# UQCRFS1, Cytochrome b-c1 complex subunit Rieske, mitochondrial, Bos taurus

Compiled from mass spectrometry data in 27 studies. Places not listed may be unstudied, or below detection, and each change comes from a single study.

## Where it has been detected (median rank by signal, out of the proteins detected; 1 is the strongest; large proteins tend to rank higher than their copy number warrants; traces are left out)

sperm	rank 200 of 1700 (3 studies, 130 to 230)
granulosa cells	rank 330 of 4100 (1 study)
myoblasts	rank 470 of 4800 (1 study)
longissimus thoracis muscle	rank 170 of 600 (1 study)
kidney	rank 520 of 5200 (1 study)
skeletal muscle	rank 360 of 940 (1 study)
blastocyst	rank 540 of 2200 (2 studies, 240 to 840)
cumulus cells	rank 550 of 2100 (1 study)
rumen epithelium	rank 660 of 3000 (1 study)
MDBK cells (Bos taurus with Caprine alphaherpesvirus 1)	rank 680 of 3100 (1 study)
MDBK cells	rank 700 of 3100 (1 study)
cerebral cortex	rank 440 of 1200 (1 study)
anterior pituitary	rank 990 of 3800 (1 study)
liver	rank 440 of 720 (1 study)
embryo	rank 710 of 1700 (1 study)
4-6 cell embryo	rank 840 of 1600 (1 study)
8-12 cell embryo	rank 850 of 1600 (1 study)
testis	rank 1400 of 4400 (1 study)
milk somatic cells	rank 860 of 1500 (1 study)
endometrial epithelial cells	rank 1100 of 1700 (1 study)
corpus luteum	rank 1100 of 1700 (1 study)
arcuate nucleus	rank 2700 of 4300 (1 study)

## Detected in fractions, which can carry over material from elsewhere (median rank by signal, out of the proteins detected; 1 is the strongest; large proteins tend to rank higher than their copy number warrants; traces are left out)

heart, mitochondria	rank 53 of 3500 (1 study)
retinal rod outer segment discs, membranes	rank 64 of 380 (1 study)
rod outer segments, membranes	rank 200 of 2900 (1 study)
liver, membranes	rank 230 of 1000 (1 study)
oviduct, decellularized extracellular matrix	rank 370 of 2500 (1 study)

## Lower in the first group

pregnancy month >7 vs month 1-2, in corpus luteum of German Fleckvieh dairy cows: 1.7-fold (n=8)